# Protein content of uninduced Trypanosoma brucei TbPH1/TbKifX2A RNAi cells (1 to 267 of 3739)

Cultured Trypanosoma brucei cells carrying a doxycycline-inducible RNAi construct against two interacting kinesin-family proteins, TbPH1 and TbKifX2A, were analysed as whole-cell lysates without induction. Both proteins sit on the microtubule quartet, a set of four microtubules that wraps around the flagellar pocket, the parasite's only site of endocytosis and exocytosis. Uninduced cells serve as the baseline against which knockdown effects are judged.

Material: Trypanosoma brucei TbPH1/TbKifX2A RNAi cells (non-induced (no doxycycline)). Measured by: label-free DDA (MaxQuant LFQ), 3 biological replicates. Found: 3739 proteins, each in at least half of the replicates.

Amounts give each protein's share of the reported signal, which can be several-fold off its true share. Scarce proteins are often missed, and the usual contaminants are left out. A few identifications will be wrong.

Tb927.1.2400, alpha tubulin  3%
Tb927.1.2390, beta tubulin  2.8%
Tb927.10.2110, elongation factor 1-alpha  2.1%
Tb10.v4.0052, microtubule-associated protein 2  1.6%
Tb927.10.2890, enolase  0.99%
Tb927.8.3530, glycerol-3-phosphate dehydrogenase  0.86%
Tb927.11.11330, heat shock protein 70  0.84%
Tb927.9.13920, kinetoplastid membrane protein 11-1  0.74%
Tb927.7.2940, histone H2A, putative  0.71%
Tb927.10.10590, histone H2B, putative  0.71%
Tb927.9.6210, arginine kinase  0.67%
Tb927.6.4300, glyceraldehyde 3-phosphate dehydrogenase, glycosomal  0.66%
Tb927.9.5860, tryparedoxin peroxidase  0.65%
Tb927.10.15410, glycosomal malate dehydrogenase  0.61%
Tb927.10.4570, elongation factor 2  0.6%
Tb927.11.4700, prostaglandin f synthase  0.57%
Tb927.5.4260, histone H4, putative  0.56%
Tb927.8.5460, Flagellar calcium-binding 44 kDa protein  0.56%
Tb927.1.2550, histone H3, putative  0.55%
Tb927.10.10960, heat shock protein, putative  0.54%
Tb927.7.1340, 10 kDa heat shock protein, putative  0.53%
Tb927.7.3020, Nitroreductase family, putative  0.51%
Tb927.11.16130, nucleoside diphosphate kinase  0.51%
Tb927.11.11370, receptor for activated C kinase 1  0.48%
Tb927.2.4210, Phosphoenolpyruvate carboxykinase  0.48%
Tb927.6.3800, heat shock 70 kDa protein, mitochondrial precursor, putative  0.47%
Tb927.11.740, eukaryotic translation initiation factor 5A  0.46%
Tb11.v5.0537, polyubiquitin, putative  0.46%
Tb927.10.6510, chaperonin HSP60, mitochondrial precursor  0.45%
Tb927.5.2260, conserved protein  0.45%
Tb927.8.1110, 40S ribosomal protein S9, putative  0.45%
Tb927.9.11600, glycosomal membrane protein  0.44%
Tb927.4.4690, hypothetical protein, conserved  0.43%
Tb927.10.1560, Nucleolar protein 91  0.4%
Tb927.11.5520, triosephosphate isomerase  0.4%
Tb927.7.2370, 40S ribosomal protein S15, putative  0.39%
Tb927.10.3360, hypothetical protein, conserved  0.39%
Tb927.4.3570, translation elongation factor 1-beta, putative  0.38%
Tb927.10.14710, 40S ribosomal protein S2, putative  0.36%
Tb927.8.6110, 3-hydroxy-3-methylglutaryl-CoA synthase, putative  0.35%
Tb927.4.1300, amidinotransferase, putative  0.34%
Tb927.4.4280, hypothetical protein, conserved  0.33%
Tb927.10.14840, Mitochondrial ADP/ATP carrier protein 5a  0.33%
Tb927.10.5340, 40S ribosomal protein S18, putative  0.33%
Tb927.10.3940, 40S ribosomal protein S3A, putative  0.33%
Tb927.9.14000, 60S ribosomal protein L12, putative  0.32%
Tb927.11.3600, 40S ribosomal protein S4, putative  0.32%
Tb927.10.6070, universal minicircle sequence binding protein 1  0.32%
Tb927.9.15170, 60S ribosomal protein L5, putative  0.32%
Tb927.11.6280, pyruvate phosphate dikinase  0.31%
Tb927.7.1050, 40S ribosomal protein S16, putative  0.3%
Tb927.7.7430, ATP synthase F1, alpha subunit  0.3%
Tb927.10.13517, 40S ribosomal protein S27-like, putative  0.3%
Tb927.8.5010, Paraflagellar rod protein 2-5  0.3%
Tb927.3.4360, 40S ribosomal protein S15A, putative  0.29%
Tb927.11.880, cyclophilin a  0.29%
Tb927.11.14130, ribosomal protein L18, putative  0.29%
Tb927.11.9590, S-adenosylhomocysteine hydrolase, putative  0.29%
Tb927.9.3990, ribosomal protein S7, putative  0.29%
Tb927.11.13050, calmodulin  0.28%
Tb927.11.7685, ribosomal protein S10p/S20  0.28%
Tb927.10.5370, 40S ribosomal protein S10, putative  0.28%
Tb927.11.10910, 40S ribosomal protein SA, putative  0.28%
Tb927.10.2560, mitochondrial malate dehydrogenase  0.28%
Tb927.9.11410, 60S ribosomal protein L23, putative  0.27%
Tb927.10.5620, fructose-bisphosphate aldolase, glycosomal  0.27%
Tb927.6.720, 40S ribosomal protein L14, putative  0.27%
Tb927.9.12630, glycerol kinase, glycosomal  0.27%
Tb927.3.4330, Paraflagellar rod protein 1-5  0.26%
Tb927.10.560, 40S ribosomal proteins S11, putative  0.26%
Tb927.8.760, nucleolar RNA-binding protein  0.26%
Tb927.7.5180, 60S ribosomal protein L23a, putative  0.26%
Tb927.9.6070, 40S ribosomal protein S3, putative  0.26%
Tb927.9.5690, 60S acidic ribosomal protein, putative  0.25%
Tb927.2.5910, 40S ribosomal protein S13, putative  0.25%
Tb927.6.4140, paraflagellar rod component, putative  0.25%
Tb927.11.14000, nuclear RNA binding domain 1  0.25%
Tb927.3.1380, ATP synthase subunit beta, mitochondrial  0.24%
Tb927.3.1370, 40S ribosomal protein S25, putative  0.24%
Tb927.10.7410, succinyl-CoA ligase  0.23%
Tb927.3.3780, tryparedoxin 1a, putative  0.23%
Tb927.9.8420, QM-like protein  0.23%
Tb927.9.12240, 60S ribosomal subunit protein L31, putative  0.23%
Tb927.10.8430, 40S ribosomal protein S12, putative  0.23%
Tb927.10.11390, 60S ribosomal protein L6, putative  0.23%
Tb927.11.6200, 60S ribosomal protein L28, putative  0.22%
Tb927.6.5130, 60S acidic ribosomal protein P2, putative  0.22%
Tb927.4.2040, DNA/RNA-binding protein Alba 3  0.22%
Tb927.11.3510, hypothetical protein, conserved  0.22%
Tb927.1.710, phosphoglycerate kinase  0.22%
Tb927.3.5050, 60S ribosomal protein L4  0.22%
Tb927.11.4500, hypothetical protein, conserved  0.21%
Tb927.11.2060, 60S acidic ribosomal protein P0, putative  0.21%
Tb927.9.15210, ribosomal protein L36, putative  0.21%
Tb927.6.4980, 40S ribosomal protein S14  0.21%
Tb927.11.13190, elongation factor 1 gamma, putative  0.21%
Tb927.11.9700, transcription factor BTF3, putative  0.21%
Tb927.8.1340, 60S ribosomal protein L7a, putative  0.21%
Tb927.9.10770, polyadenylate-binding protein 2  0.21%
Tb927.10.1100, 60S ribosomal protein L9, putative  0.2%
Tb927.7.4070, cysteine peptidase, Clan CA, family C2, putative  0.2%
Tb927.4.1860, ribosomal protein S19, putative  0.2%
Tb927.5.1610, 60S ribosomal protein L13a, putative  0.2%
Tb927.5.1110, 60S ribosomal protein L8, putative  0.2%
Tb927.3.2230, succinyl-CoA synthetase alpha subunit, putative  0.2%
Tb927.4.2070, antigenic protein, putative  0.2%
Tb927.6.2090, pdz domain containing protein, putative  0.2%
Tb927.11.2610, hypothetical protein, conserved  0.2%
Tb927.9.14370, 60S ribosomal protein L26, putative  0.2%
Tb927.8.6750, translationally controlled tumor protein (TCTP), putative  0.19%
Tb927.2.2520, Mitochondrial outer membrane protein porin 2  0.19%
Tb927.11.11680, 2-oxoglutarate dehydrogenase E2 component, putative  0.19%
Tb927.11.6300, 40S ribosomal protein S5, putative  0.19%
Tb11.v5.0332, THT2A - glucose transporter, putative  0.19%
Tb927.9.4680, Eukaryotic initiation factor 4A-1  0.19%
Tb927.10.3210, delta-1-pyrroline-5-carboxylate dehydrogenase, putative  0.19%
Tb927.10.11300, paraflagellar rod component, putative  0.18%
Tb927.10.8940, flagellum targeting protein kharon1, putative  0.18%
Tb927.10.5480, 60S ribosomal protein L24, putative  0.18%
Tb927.4.2740, p25-alpha, putative  0.18%
Tb927.7.5020, 60S ribosomal protein L19, putative  0.18%
Tb927.10.7340, 40S ribosomal protein S24E, putative  0.18%
Tb927.9.8130, nascent polypeptide associated complex subunit, putative  0.18%
Tb927.5.930, NADH-dependent fumarate reductase  0.18%
Tb927.11.11725, ribosomal protein S14p/S29e  0.17%
Tb927.11.9710, 60S ribosomal protein L10a, putative  0.17%
Tb927.11.4300, 60S ribosomal protein L18, putative  0.17%
Tb927.9.6290, arginine kinase  0.17%
Tb927.7.1750, 60S ribosomal protein L7, putative  0.17%
Tb927.4.1100, ribosomal protein L21E (60S), putative  0.17%
Tb927.9.11490, 60S ribosomal protein L29  0.17%
Tb927.9.5900, glutamate dehydrogenase  0.16%
Tb927.10.12260, cytosolic nonspecific dipeptidase, putative  0.16%
Tb927.4.2180, 60S ribosomal protein L35a, putative  0.16%
Tb927.9.1520, hypothetical protein, conserved  0.16%
Tb927.11.9730, 60S ribosomal protein L34, putative  0.16%
Tb927.8.6160, 40S ribosomal protein S8, putative  0.15%
Tb927.9.15420, 60S ribosomal protein L32  0.15%
Tb927.2.6090, 60S ribosomal protein L44  0.15%
Tb927.11.8970, ribose 5-phosphate isomerase, putative  0.15%
Tb927.11.9860, EF-hand domain pair, putative  0.15%
Tb927.3.2960, inosine-adenosine-guanosine-nucleosidehydrolase  0.15%
Tb927.6.4920, S-adenosylmethionine synthetase  0.15%
Tb927.9.1850, 60S ribosomal protein L35, putative  0.15%
Tb927.9.7620, 60S ribosomal protein L11, putative  0.15%
Tb927.8.1990, peroxidoxin  0.15%
Tb927.6.2790, L-threonine 3-dehydrogenase  0.15%
Tb927.11.4820, 60S ribosomal protein L17, putative  0.15%
Tb927.7.240, 40S ribosomal protein S33, putative  0.14%
Tb927.11.4450, ALBA-Domain Protein  0.14%
Tb927.11.715, dynein light chain LC8, putative  0.14%
Tb927.4.1800, Mitochondrial ribosomal protein L3  0.14%
Tb927.10.5840, translation elongation factor 1-beta, putative  0.14%
Tb927.5.1710, ATP synthase F1 subunit p18, mitochondrial  0.14%
Tb927.10.3380, 60S acidic ribosomal protein P2, putative  0.14%
Tb927.11.11520, glycosomal membrane protein  0.14%
Tb927.11.16200, cytoskeleton-associated protein 17  0.14%
Tb927.5.1060, mitochondrial processing peptidase, beta subunit, putative  0.14%
Tb927.11.11830, 40S ribosomal protein S17, putative  0.14%
Tb927.11.7900, mitochondrial RNA binding protein 16  0.13%
Tb927.11.15900, 60S ribosomal protein L27, putative  0.13%
Tb927.10.3990  0.13%
Tb927.2.450, retrotransposon hot spot protein 4 (RHS4), putative  0.13%
Tb927.11.1090, calpain-like protein, putative  0.13%
Tb927.9.4960, hypothetical protein, conserved  0.13%
Tb927.10.190, 40S ribosomal protein S6, putative  0.13%
Tb927.11.2690, Succinyl-CoA:3-ketoacid coenzyme A transferase, mitochondrial  0.13%
Tb927.9.8880, actin B  0.13%
Tb927.11.15020, iron superoxide dismutase  0.13%
Tb927.11.16730, dihydrolipoyl dehydrogenase  0.13%
Tb927.7.4060, cysteine peptidase, Clan CA, family C2, putative  0.13%
Tb927.10.1090, 40S ribosomal protein S23, putative  0.13%
Tb927.5.1820, 60S acidic ribosomal protein, putative  0.12%
Tb927.7.3330, Flagellar attachment zone protein 10  0.12%
Tb927.7.4520, Thioredoxin-like, putative  0.12%
Tb927.10.7930, 2,3-bisphosphoglycerate-independent phosphoglycerate mutase  0.12%
Tb927.8.2540, 3-ketoacyl-CoA thiolase  0.12%
Tb927.3.4500, Fumarate hydratase class I, cytosolic  0.12%
Tb927.5.3030, Intraflagellar transport protein 121  0.12%
Tb927.10.12500, P-type H+-ATPase, putative  0.12%
Tb927.11.7510, luminal binding protein 1 (BiP), putative  0.12%
Tb927.11.16760, T-complex protein 1, alpha subunit, putative  0.12%
Tb927.3.1120, GTP-binding nuclear protein rtb2, putative  0.12%
Tb927.11.3240, T-complex protein 1, zeta subunit, putative  0.11%
Tb927.8.5120, cytochrome c  0.11%
Tb927.10.13360, Elongation factor Tu, mitochondrial  0.11%
Tb927.8.4780, Flagellar Member 3  0.11%
Tb927.10.8190, T-complex protein 1, theta subunit, putative  0.11%
Tb927.9.15190, ribosomal protein L15, putative  0.11%
Tb927.7.5940, Protein Associated with Differentiation  0.11%
Tb927.8.3150, T-complex protein 1, gamma subunit, putative  0.11%
Tb927.11.8200, ribosomal protein S26, putative  0.11%
Tb927.11.3980, metallo-peptidase, Clan ME, Family M16  0.11%
Tb927.11.17000, AIR9-like protein  0.11%
Tb927.11.510, RNA-binding protein, UBP2  0.11%
Tb927.7.3440, I/6 autoantigen  0.1%
Tb927.10.6060, universal minicircle sequence binding protein 2  0.1%
Tb927.5.2160, conserved protein  0.1%
Tb927.11.1900, T-complex protein 1, beta subunit, putative  0.1%
Tb927.9.2470, nucleolar protein  0.1%
Tb927.11.5440, NADP-dependent malic enzyme, cytosolic  0.1%
Tb927.9.12320, cystathione gamma lyase, putative  0.1%
Tb927.11.5500, Mitochondrial SSU ribosomal protein, putative  0.1%
Tb927.9.10310, mitochondrial carrier protein 11  0.1%
Tb927.4.5010, calreticulin, putative  0.099%
Tb927.4.3950, cytoskeleton-associated protein CAP5.5, putative  0.099%
Tb927.6.2740, pyridoxal kinase  0.098%
Tb927.2.4710, RNA-binding protein, putative  0.098%
Tb927.11.6440, hypothetical protein, conserved  0.097%
Tb927.10.12700, pyruvate dehydrogenase E1 alpha subunit, putative  0.096%
Tb927.6.3840, reticulon domain protein  0.095%
Tb927.9.8740, Double RNA binding domain protein 3  0.095%
Tb927.11.15910, iron superoxide dismutase  0.095%
Tb927.9.13740, ADP-ribosylation factor, putative  0.095%
Tb927.3.1790, pyruvate dehydrogenase E1 beta subunit, putative  0.095%
Tb927.10.10730, RNA Interference Factor 5  0.092%
Tb927.9.3170, cytochrome oxidase subunit V  0.092%
Tb927.9.10230, Co-chaperone protein P23  0.092%
Tb927.9.11270, t- complex protein 1 (eta subunit), putative  0.092%
Tb927.10.14790, metallo-peptidase, Clan MG, Family M24  0.091%
Tb927.10.12710, heat shock protein 110, putative  0.091%
Tb927.7.1780, Adenine phosphoribosyltransferase, putative  0.09%
Tb927.10.6370, 60S ribosomal proteins L37, putative  0.089%
Tb927.7.3550, cytoskeleton associated protein, putative  0.089%
Tb927.9.10400, hypothetical protein, conserved  0.089%
Tb927.7.2640, Cytoskeleton associated protein 51  0.087%
Tb927.9.9210, 60S ribosomal protein L37, putative  0.087%
Tb927.11.330, Myosin-like protein 1  0.086%
Tb927.10.14550, ATP-dependent RNA helicase HEL67  0.086%
Tb927.11.1450, 2-oxoglutarate dehydrogenase E1 component, putative  0.086%
Tb927.10.540, ATP-dependent RNA helicase SUB2, putative  0.085%
Tb927.9.8950, metallo- peptidase, Clan M- Family M48  0.084%
Tb927.11.2410, Flabarin, putative  0.084%
Tb927.11.14250, T-complex protein 1, epsilon subunit, putative  0.084%
Tb927.11.6510, 40S ribosomal protein S21, putative  0.084%
Tb927.11.14950, zinc finger protein 2  0.084%
Tb927.10.3280, 60S ribosomal proteins L38, putative  0.083%
Tb927.3.3450, ADP-ribosylation factor-like protein 3, putative  0.083%
Tb927.5.2080, GMP reductase  0.081%
Tb927.11.2650, heat shock protein 84, putative  0.08%
Tb927.1.2260, small myristoylated protein 1-2  0.08%
Tb927.9.15360, 40S ribosomal protein S6, putative  0.079%
Tb927.11.6870, 14-3-3 protein 2  0.078%
Tb927.11.4460, ALBA-Domain Protein  0.078%
Tb927.4.2530, hypothetical protein, conserved  0.078%
Tb927.10.1060, T-complex protein 1, delta subunit, putative  0.078%
Tb927.10.7570, dihydrolipoamide acetyltransferase E2 subunit, putative  0.077%
Tb927.11.10060, Biotin--acetyl-CoA-carboxylase ligase, putative  0.077%
Tb927.6.2170, co-chaperone GrpE, putative  0.077%
Tb927.3.2100, hypothetical protein, conserved  0.077%
Tb927.10.15760, hypothetical protein, conserved  0.077%
Tb927.10.12840, mitochondrial carrier protein  0.076%
Tb927.10.7500, fibrillarin  0.076%
Tb927.7.710, heat shock 70 kDa protein, putative  0.075%
Tb927.10.10390, trypanothione reductase  0.075%
Tb927.11.1020, ribokinase, putative  0.075%
Tb927.10.4280, ubiquinol-cytochrome c reductase complex 14 kda protein  0.075%
Tb927.11.13500  0.074%
Tb927.10.1500, methionyl-tRNA synthetase, putative  0.074%
Tb927.11.6590, metallo-peptidase, Clan MF, Family M17  0.074%
Tb927.10.8030, Mitochondrial ATP synthase subunit 5  0.074%
Tb927.11.9980, 2-oxoglutarate dehydrogenase E1 component, putative  0.073%
Tb927.9.12510, ATP-dependent DEAD/H RNA helicase, putative  0.072%
Tb927.11.9530, 14-3-3 protein 1  0.072%
Tb927.2.4230, NUP-1 protein, putative  0.072%
Tb927.11.14730, Metalloprotease M41 FtsH, putative  0.072%
Tb927.10.16120, inosine-5-monophosphate dehydrogenase  0.072%

Alpha- and beta-tubulin and a microtubule-associated protein rank near the top, as expected for a cell whose shape is set by a dense subpellicular microtubule corset. Many of the abundant enzymes are glycosomal, including glycerol-3-phosphate dehydrogenase, glycosomal GAPDH, malate dehydrogenase, triosephosphate isomerase and phosphoenolpyruvate carboxykinase. This reflects the compartmentalised glycolysis of trypanosomes.